**Cer 17:1;O2/28:0;O**

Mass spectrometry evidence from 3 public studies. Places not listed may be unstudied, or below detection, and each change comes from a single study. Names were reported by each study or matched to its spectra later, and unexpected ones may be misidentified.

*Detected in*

ear skin (Mus musculus) | 2 studies
whole body (Haemonchus contortus) | 1 study

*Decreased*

ear skin of mice at 8 weeks of age | Spade vs wild type at 8 weeks | 1.7× (n=4)
ear skin of mice at 10 weeks of age | Spade vs wild type at 10 weeks | 5.6× (n=3)